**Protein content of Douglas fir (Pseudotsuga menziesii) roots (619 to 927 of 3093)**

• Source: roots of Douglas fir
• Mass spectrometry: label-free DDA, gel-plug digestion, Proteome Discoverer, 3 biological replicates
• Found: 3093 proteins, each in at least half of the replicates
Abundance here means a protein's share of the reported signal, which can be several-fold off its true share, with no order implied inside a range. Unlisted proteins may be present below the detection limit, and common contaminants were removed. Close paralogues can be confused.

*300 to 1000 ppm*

| Id | Protein name |
| --- | --- |
| PSME_00000168-RA | villin-3 |
| PSME_00001455-RA | Glucose-6-phosphate isomerase isoform 1 |
| PSME_00002374-RA | heat shock 70 kDa protein 17 |
| PSME_00003150-RA | 60S ribosomal protein L4 |
| PSME_00003310-RA | ras-related protein Rab7 |
| PSME_00004141-RA | arginine--tRNA ligase, cytoplasmic |
| PSME_00005367-RA | gamma carbonic anhydrase 1, mitochondrial-like |
| PSME_00006102-RA | alpha-galactosidase isoform X3 |
| PSME_00006277-RA | LOW QUALITY PROTEIN: acidic leucine-rich nuclear phosphoprotein 32-related protein-like |
| PSME_00009850-RA | transmembrane protein 214 |
| PSME_00011337-RA | stomatin-like protein 2, mitochondrial |
| PSME_00012822-RA | not_annotated |
| PSME_00013135-RA | U1 small nuclear ribonucleoprotein A-like |
| PSME_00015693-RA | NADH dehydrogenase |
| PSME_00016742-RA | alpha-1,4 glucan phosphorylase L isozyme, chloroplastic/amyloplastic |
| PSME_00016794-RA | T-complex protein 1 subunit alpha |
| PSME_00017169-RA | NADH dehydrogenase |
| PSME_00019358-RA | allene oxide cyclase 2, chloroplastic |
| PSME_00021033-RA | ubiquitin receptor RAD23d |
| PSME_00022545-RA | metacaspase-9 |
| PSME_00027608-RA | tubulin beta-1 chain isoform X2 |
| PSME_00030951-RA | not_annotated |
| PSME_00032739-RA | KH domain-containing protein At4g18375-like |
| PSME_00033216-RA | glucose-1-phosphate adenylyltransferase |
| PSME_00033547-RA | flavonoid 3',5'-methyltransferase-like |
| PSME_00036537-RA | probable ribose-5-phosphate isomerase 3, chloroplastic |
| PSME_00036597-RA | ATP-dependent Clp protease ATP-binding subunit clpA homolog CD4B, chloroplastic |
| PSME_00037059-RA | coproporphyrinogen-III oxidase 1, chloroplastic |
| PSME_00038759-RA | asparagine--tRNA ligase, cytoplasmic 1-like |
| PSME_00040999-RA | RAN GTPase-activating protein 2 |
| PSME_00042705-RA | Flavonol synthase |
| PSME_00044440-RA | endoglucanase 9 |
| PSME_00045070-RA | GDSL esterase/lipase At4g01130 |
| PSME_00046838-RA | cell division control protein 48 homolog D |
| PSME_00047031-RA | ras-related protein Rab11A |
| PSME_00047537-RA | glucan endo-1,3-beta-glucosidase |
| PSME_00048866-RA | aminoacylase-1 isoform X2 |
| PSME_00049304-RA | probable leucine-rich repeat receptor-like protein kinase At1g35710 |
| PSME_00050444-RA | small ubiquitin-related modifier 1 |
| PSME_00055308-RA | dynamin-2A-like |

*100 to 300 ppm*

| Gene or accession | Protein |
| --- | --- |
| PSME_00000066-RA | Glucose-6-phosphate isomerase, cytosolic 1 |
| PSME_00000090-RA | 40S ribosomal protein S4-3 |
| PSME_00000181-RA | 26S proteasome AAA-ATPase subunit family protein |
| PSME_00000510-RA | serine/threonine protein phosphatase 2A 59 kDa regulatory subunit B' gamma isoform-like |
| PSME_00000547-RA | glycine cleavage system H protein 2, mitochondrial |
| PSME_00000652-RA | alpha/beta fold hydrolase |
| PSME_00000728-RA | Proteasome subunit beta type-6 |
| PSME_00000976-RA | hsp70-binding protein 1-like |
| PSME_00001090-RA | clathrin heavy chain 1-like |
| PSME_00001167-RA | LOW QUALITY PROTEIN: 3-isopropylmalate dehydratase large subunit-like |
| PSME_00001168-RA | 3-isopropylmalate dehydratase large subunit |
| PSME_00001425-RA | short-chain dehydrogenase/reductase family protein |
| PSME_00001475-RA | T-complex protein 1 subunit zeta |
| PSME_00001540-RA | adenylosuccinate synthetase, chloroplastic-like |
| PSME_00001579-RA |  |
| PSME_00001836-RA | serine/threonine-protein kinase TNNI3K-like |
| PSME_00002059-RA | cysteine desulfurase 1, mitochondrial |
| PSME_00002213-RA | NEDD8-conjugating enzyme Ubc12-like isoform X1 |
| PSME_00002272-RA | hexokinase-1-like isoform X2 |
| PSME_00002465-RA | acetylornithine deacetylase-like |
| PSME_00002468-RA | ubiquitin domain-containing protein DSK2a-like |
| PSME_00002559-RA | heat shock protein 83 |
| PSME_00002625-RA | acyl-CoA-binding domain-containing protein 1-like |
| PSME_00002710-RA | aldehyde dehydrogenase family 2 member C4 isoform X1 |
| PSME_00002720-RA | 40S ribosomal protein S14 |
| PSME_00002746-RA | DEAD-box ATP-dependent RNA helicase 38-like |
| PSME_00002985-RA | Beta-glucosidase 17 isoform 2 |
| PSME_00002992-RA | eukaryotic translation initiation factor 2 subunit beta isoform X1 |
| PSME_00003039-RA | probable aquaporin PIP2-2 |
| PSME_00003097-RA | Mitogen-activated protein kinase kinase 6 |
| PSME_00003421-RA | cytochrome c |
| PSME_00003471-RA | 26S proteasome non-ATPase regulatory subunit 1 homolog A |
| PSME_00004734-RA | polyamine oxidase |
| PSME_00004877-RA | GDSL esterase/lipase 2-like |
| PSME_00004917-RA | probable acyl-activating enzyme 18, peroxisomal isoform X1 |
| PSME_00005124-RA | hexokinase-2-like |
| PSME_00005262-RA | bifunctional UDP-glucose 4-epimerase and UDP-xylose 4-epimerase 1 isoform X2 |
| PSME_00005303-RA | heat shock protein 90-1 |
| PSME_00005366-RA | gamma carbonic anhydrase 1, mitochondrial |
| PSME_00005490-RA | ubiquitin carboxyl-terminal hydrolase 6 |
| PSME_00005563-RA | vacuolar protein sorting-associated protein 4B |
| PSME_00005684-RA | vignain-like |
| PSME_00005832-RA | NADP-dependent malic enzyme isoform X1 |
| PSME_00005866-RA | citrate synthase, glyoxysomal |
| PSME_00006079-RA | CBS domain-containing protein CBSX3, mitochondrial-like |
| PSME_00006163-RA | AAA-type ATPase family protein |
| PSME_00006428-RA | universal stress protein A-like protein isoform X2 |
| PSME_00006455-RA | 65-kDa microtubule-associated protein 1 |
| PSME_00006766-RA | acyl-coenzyme A thioesterase 9, mitochondrial |
| PSME_00006942-RA | caffeoyl-CoA O-methyltransferase |
| PSME_00007616-RA | 40S ribosomal protein SA |
| PSME_00008017-RA | poly(rC)-binding protein 1 isoform X1 |
| PSME_00008063-RA | coatomer subunit beta-1 |
| PSME_00008130-RA | formation of crista junctions protein 1-like isoform X2 |
| PSME_00008131-RA | protein WEAK CHLOROPLAST MOVEMENT UNDER BLUE LIGHT 1 |
| PSME_00008135-RA | elongation factor Tu, mitochondrial-like isoform X1 |
| PSME_00008228-RA | glycerophosphodiester phosphodiesterase GDPDL6 |
| PSME_00008386-RA | beta-galactosidase 8 |
| PSME_00008449-RA | ubiquitin-conjugating enzyme E2 variant 1D-like |
| PSME_00008667-RA | peroxidase 72 |
| PSME_00008739-RA | not_annotated |
| PSME_00008851-RA | endoglucanase 6 |
| PSME_00009105-RA | rab family GTPase |
| PSME_00009333-RA | UBP1-associated protein 2B-like |
| PSME_00009546-RA | probable 1-deoxy-D-xylulose-5-phosphate synthase 2, chloroplastic |
| PSME_00009635-RA | glutathione S-transferase F10-like |
| PSME_00009680-RA | probable trans-2-enoyl-CoA reductase, mitochondrial |
| PSME_00009912-RA | leucoanthocyanidin dioxygenase |
| PSME_00010499-RA | nodal modulator 3 |
| PSME_00010571-RA | tubulin alpha chain |
| PSME_00010735-RA | ATP-dependent RNA helicase DBP2-like |
| PSME_00011004-RA | cell division protein FtsZ homolog 1, chloroplastic |
| PSME_00011074-RA | pleckstrin homology domain-containing family A member 8-like |
| PSME_00011338-RA | stomatin-like protein 2, mitochondrial |
| PSME_00011536-RA | 26S proteasome non-ATPase regulatory subunit 7 homolog A |
| PSME_00011993-RA | aspartate--tRNA ligase, cytoplasmic |
| PSME_00012043-RA | aldose 1-epimerase family protein |
| PSME_00012511-RA | NAD-dependent malic enzyme 62 kDa isoform, mitochondrial-like |
| PSME_00012536-RA | glutamate-1-semialdehyde 2,1-aminomutase, chloroplastic |
| PSME_00012769-RA | 2-alkenal reductase (NADP(+)-dependent)-like |
| PSME_00013038-RA | 66 kDa stress protein isoform X1 |
| PSME_00013059-RA | Aminopeptidase N |
| PSME_00013241-RA | ATP-dependent 6-phosphofructokinase 3-like |
| PSME_00013311-RA | RAB GTPase homolog B1C |
| PSME_00013615-RA | Endoplasmic reticulum vesicle transporter protein isoform 1 |
| PSME_00013697-RA | oxysterol-binding protein-related protein 3A |
| PSME_00013760-RA | chalcone synthase 1 |
| PSME_00014255-RA | GDSL esterase/lipase At4g01130 isoform X1 |
| PSME_00014571-RA | serine/threonine-protein phosphatase 5 |
| PSME_00014711-RA | cytochrome b-c1 complex subunit 7-2-like, partial |
| PSME_00014795-RA | ubiquitin-conjugating enzyme E2 variant 1D |
| PSME_00014875-RA | stress responsive A/B barrel domain protein |
| PSME_00014905-RA | FRIGIDA-like protein 4a |
| PSME_00015026-RA | UDP-glucuronic acid decarboxylase 5 |
| PSME_00015181-RA | glutamate synthase 1 |
| PSME_00015375-RA | GDSL esterase/lipase At4g01130 isoform X1 |
| PSME_00015568-RA | 4-coumarate--CoA ligase 2 |
| PSME_00015665-RA | IAA-amino acid hydrolase ILR1-like 5 isoform X1 |
| PSME_00015963-RA | guanosine nucleotide diphosphate dissociation inhibitor 2 |
| PSME_00017404-RA | germin-like protein subfamily 2 member 1 |
| PSME_00017503-RA | eukaryotic translation initiation factor 4E-1-like |
| PSME_00017679-RA | protein SGT1 homolog |
| PSME_00017716-RA | serine hydroxymethyltransferase 4-like |
| PSME_00017753-RA | glycerophosphodiester phosphodiesterase GDPDL3 isoform X1 |
| PSME_00017913-RA | acyl-CoA-binding domain-containing protein 4-like isoform X2 |
| PSME_00017914-RA | acyl-CoA-binding domain-containing protein 4-like isoform X3 |
| PSME_00017977-RA | translation machinery-associated protein 22 |
| PSME_00018165-RA | arsenite efflux protein-like protein |
| PSME_00018249-RA | glycine dehydrogenase (decarboxylating), mitochondrial |
| PSME_00018681-RA | NADH dehydrogenase |
| PSME_00018930-RA | mitochondrial Rho GTPase 1-like isoform X1 |
| PSME_00019295-RA | probable inactive receptor kinase At2g26730 |
| PSME_00019300-RA | WEB family protein At3g02930, chloroplastic |
| PSME_00019437-RA | pyruvate kinase, cytosolic isozyme-like |
| PSME_00019474-RA | protein WEAK CHLOROPLAST MOVEMENT UNDER BLUE LIGHT 1-like |
| PSME_00019500-RA | aspartic proteinase A1-like |
| PSME_00020216-RA | ATPase 1, plasma membrane-type |
| PSME_00020335-RA | syntaxin-22 |
| PSME_00020472-RA | O-fucosyltransferase family protein |
| PSME_00020701-RA | 60S ribosomal protein L14-1 |
| PSME_00020768-RA | calcium-binding and coiled-coil domain-containing protein 1 isoform X2 |
| PSME_00020935-RA | hydroxyacylglutathione hydrolase cytoplasmic |
| PSME_00021242-RA | pyruvate dehydrogenase E1 component subunit beta |
| PSME_00021951-RA | 40S ribosomal protein S13 |
| PSME_00022064-RA | cyprosin |
| PSME_00022113-RA | diaminopimelate decarboxylase 1, chloroplastic |
| PSME_00022285-RA |  |
| PSME_00022293-RA |  |
| PSME_00022590-RA | probable glutathione S-transferase parC |
| PSME_00022884-RA | Binding isoform 1 |
| PSME_00024130-RA | mannosylglycoprotein endo-beta-mannosidase-like |
| PSME_00024151-RA | malate dehydrogenase, glyoxysomal-like isoform X1 |
| PSME_00024470-RA | ubiquitin domain-containing protein DSK2a-like |
| PSME_00024754-RA | probable beta-D-xylosidase 7 |
| PSME_00024977-RA | succinate-semialdehyde dehydrogenase, mitochondrial isoform X2 |
| PSME_00025314-RA | 3-ketoacyl-CoA thiolase 2, peroxisomal |
| PSME_00025506-RA | 60S ribosomal protein L8, putative |
| PSME_00026026-RA | glutathione S-transferase U17-like isoform X2 |
| PSME_00026116-RA | NADH dehydrogenase |
| PSME_00026191-RA | uninformative |
| PSME_00026338-RA | Uncharacterized protein TCM_006340 |
| PSME_00026541-RA | reticulon-like protein B2 |
| PSME_00026577-RA | S-adenosylmethionine synthase 2 |
| PSME_00026715-RA | 10 kDa chaperonin-like |
| PSME_00026808-RA | 60S ribosomal protein L30-like |
| PSME_00027039-RA | hexokinase |
| PSME_00027142-RA | aldo-keto reductase family 4 member C9 |
| PSME_00027247-RA | nuclear autoantigenic sperm protein |
| PSME_00027295-RA | early nodulin-like protein 2 |
| PSME_00027444-RA | monosaccharide-sensing protein 2 |
| PSME_00027711-RA | eukaryotic translation initiation factor 2 subunit beta isoform X1 |
| PSME_00027789-RA | syntaxin-132 |
| PSME_00027950-RA | uridine 5'-monophosphate synthase |
| PSME_00028000-RA | thioredoxin H-type-like |
| PSME_00028204-RA | 3-demethylubiquinone-9 3-methyltransferase domain protein |
| PSME_00028543-RA | UPF0160 protein C694.04c |
| PSME_00028783-RA | U4/U6 small nuclear ribonucleoprotein Prp31 |
| PSME_00028832-RA | zeaxanthin epoxidase, chloroplastic-like isoform X1 |
| PSME_00028941-RA | low-temperature-induced cysteine proteinase |
| PSME_00029121-RA | outer envelope protein 61 |
| PSME_00030271-RA | beta-D-xylosidase 4 |
| PSME_00030563-RA | organellar oligopeptidase A |
| PSME_00030692-RA | basic leucine zipper and W2 domain-containing protein 2-like |
| PSME_00030925-RA | serine hydroxymethyltransferase 3, chloroplastic |
| PSME_00030931-RA | putative 12-oxophytodienoate reductase 11 |
| PSME_00031168-RA | T-complex protein 1 subunit epsilon-like |
| PSME_00031342-RA | probable aldo-keto reductase 1-like |
| PSME_00031628-RA | 60S ribosomal protein L6-like |
| PSME_00031733-RA | cinnamoyl-CoA reductase 1 |
| PSME_00031808-RA | Uncharacterized protein isoform 1 |
| PSME_00031818-RA | 26S proteasome non-ATPase regulatory subunit 4 homolog |
| PSME_00031819-RA | glutathione S-transferase omega-like 2 |
| PSME_00032043-RA | Mitochondrial ATP synthase subunit G protein |
| PSME_00032139-RA | monocopper oxidase-like protein SKU5 |
| PSME_00032248-RA | probable mannitol dehydrogenase |
| PSME_00032253-RA | soluble inorganic pyrophosphatase 1 isoform X1 |
| PSME_00032374-RA | UDP-D-apiose/UDP-D-xylose synthase 2 |
| PSME_00032881-RA | lysosomal beta glucosidase-like |
| PSME_00032965-RA | protease Do-like 7 isoform X2 |
| PSME_00032969-RA | GEM-like 1 |
| PSME_00033017-RA | low-temperature-induced cysteine proteinase-like |
| PSME_00033089-RA | aldose 1-epimerase-like |
| PSME_00033093-RA | laccase-12 |
| PSME_00033495-RA | peptidyl-prolyl cis-trans isomerase FKBP15-1-like |
| PSME_00033571-RA | glutamate--glyoxylate aminotransferase 1 |
| PSME_00033691-RA | mitochondrial import receptor subunit TOM9-2-like |
| PSME_00033842-RA | eukaryotic translation initiation factor 3 subunit J-like |
| PSME_00033862-RA | cell division cycle protein 48 homolog |
| PSME_00034436-RA | inositol-3-phosphate synthase isoform X1 |
| PSME_00034983-RA | probable protein kinase At2g41970 |
| PSME_00035043-RA | hydroxyacyl-ACP Dehydrase |
| PSME_00035217-RA | cell division cycle protein 48 homolog |
| PSME_00035580-RA | NHP2-like protein 1 |
| PSME_00035770-RA | nuclear pore complex protein NUP50A |
| PSME_00036653-RA | ureidoglycolate hydrolase |
| PSME_00037004-RA | leucoanthocyanidin dioxygenase |
| PSME_00037123-RA | dihydrolipoyllysine-residue acetyltransferase component 5 of pyruvate dehydrogenase complex, chloroplastic |
| PSME_00037551-RA | citrin precursor |
| PSME_00037603-RA | probable ADP-ribosylation factor GTPase-activating protein AGD8 |
| PSME_00038031-RA | proliferating cell nuclear antigen |
| PSME_00038196-RA | fibrous sheath CABYR-binding protein-like isoform X2 |
| PSME_00038197-RA | gamma-D-glutamyl-meso-diaminopimelate peptidase |
| PSME_00038262-RA | peroxidase 12-like |
| PSME_00039263-RA | chalcone synthase 1 |
| PSME_00039428-RA | DEAD-box ATP-dependent RNA helicase 53 |
| PSME_00039500-RA | inosine-5'-monophosphate dehydrogenase 2 |
| PSME_00039818-RA | stress-related protein-like |
| PSME_00040305-RA | UBP1-associated protein 2A-like |
| PSME_00040315-RA | 26S proteasome regulatory subunit 4 homolog B |
| PSME_00040920-RA | histone H4-like |
| PSME_00041329-RA | oxidoreductase |
| PSME_00041793-RA | mannose-1-phosphate guanylyltransferase 1 |
| PSME_00042042-RA | plastid lipid-associated protein 3, chloroplastic-like |
| PSME_00042136-RA | proteasome subunit beta type-4-like |
| PSME_00042204-RA | ubiquitin-conjugating enzyme E2 4 |
| PSME_00042388-RA | mitochondrial uncoupling protein 1-like |
| PSME_00042446-RA | syntaxin-52 |
| PSME_00042707-RA | gibberellic acid methyltransferase 2 |
| PSME_00042786-RA | protein CLP1 homolog |
| PSME_00043263-RA | protein PMR5 |
| PSME_00043539-RA | plastid-lipid-associated protein, chloroplastic-like |
| PSME_00043603-RA | lipoxygenase homology domain-containing protein 1-like |
| PSME_00044004-RA | nitrogen regulatory protein P-II homolog |
| PSME_00044176-RA | putative UDP-rhamnose:rhamnosyltransferase 1 |
| PSME_00044559-RA | Quinone reductase family protein |
| PSME_00044624-RA | glutelin type-A 1-like |
| PSME_00044646-RA |  |
| PSME_00044710-RA | protein TRI1-like |
| PSME_00044858-RA | CBS domain-containing protein DDB_G0289609-like |
| PSME_00045024-RA | probable aldo-keto reductase 4 |
| PSME_00045239-RA | pathogen-related protein |
| PSME_00045437-RA | tubulin alpha-3 chain |
| PSME_00045496-RA | 3-oxo-Delta(4,5)-steroid 5-beta-reductase |
| PSME_00045501-RA | probable ribokinase isoform X1 |
| PSME_00045849-RA | probable aldo-keto reductase 2 |
| PSME_00046252-RA | glutathione S-transferase U17-like |
| PSME_00046263-RA | probable E3 ubiquitin-protein ligase ARI2 |
| PSME_00046623-RA | 12-oxophytodienoate reductase 7 |
| PSME_00047468-RA | probable nucleoredoxin 1 |
| PSME_00047747-RA | serine hydroxymethyltransferase 4 |
| PSME_00047810-RA | 40S ribosomal protein S25, putative |
| PSME_00047891-RA | isopentenyl diphosphate isomerase |
| PSME_00048212-RA |  |
| PSME_00048225-RA | non-specific lipid-transfer protein-like |
| PSME_00048339-RA | small heat shock protein |
| PSME_00048528-RA | probable inactive purple acid phosphatase 29-like isoform X1 |
| PSME_00048624-RA | transmembrane emp24 domain-containing protein p24beta3 |
| PSME_00049168-RA | UBA and UBX domain-containing protein At4g15410 |
| PSME_00049527-RA | eukaryotic initiation factor 4A-14 |
| PSME_00050089-RA | trans-cinnamate 4-monooxygenase |
| PSME_00050308-RA | thioredoxin F-type, chloroplastic-like |
| PSME_00050816-RA | phenazine biosynthesis-like domain-containing protein 2 |
| PSME_00051101-RA | monothiol glutaredoxin-S17 |
| PSME_00051409-RA | naringenin,2-oxoglutarate 3-dioxygenase-like |
| PSME_00051846-RA | eukaryotic peptide chain release factor subunit 1-3 |
| PSME_00051936-RA | IAA-amino acid hydrolase ILR1-like 6 |
| PSME_00052927-RA | ubiquitin-conjugating enzyme E2 5A-like |
| PSME_00053438-RA | threonine synthase, chloroplastic-like |
| PSME_00053443-RA | 2-Cys peroxiredoxin BAS1, chloroplastic |
| PSME_00053452-RA | pyruvate kinase, cytosolic isozyme |
| PSME_00053512-RA | 3-oxo-Delta(4,5)-steroid 5-beta-reductase |
| PSME_00053840-RA | 60S ribosomal protein L31 |
| PSME_00054019-RA | probable cinnamyl alcohol dehydrogenase 1 |
| PSME_00054889-RA | alcohol dehydrogenase |
| PSME_00055424-RA | fruit protein pKIWI501-like |
| PSME_00055484-RA | cytochrome P450 76C1 |
| PSME_00055512-RA | fibrous sheath CABYR-binding protein-like isoform X2 |
| PSME_00055596-RA | glycine-rich RNA-binding protein 7-like |
| PSME_00056929-RA | alpha-1,4-glucan-protein synthase |